**Brassica oleracea A0A0D3CCM8 Phosphoglucomutase (alpha-D-glucose-1,6-bisphosphate-dependent)**

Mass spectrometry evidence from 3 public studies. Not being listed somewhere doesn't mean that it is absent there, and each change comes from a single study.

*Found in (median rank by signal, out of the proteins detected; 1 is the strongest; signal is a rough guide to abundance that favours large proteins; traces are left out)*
• fermented cabbage (microbial community with Brassica oleracea)  #15 of 1000 (1 study)
• leaf  #1200 of 5200 (1 study)

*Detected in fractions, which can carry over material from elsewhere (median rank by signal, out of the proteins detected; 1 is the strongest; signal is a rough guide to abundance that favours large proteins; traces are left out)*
• apoplast, extracellular vesicles  #260 of 890 (1 study)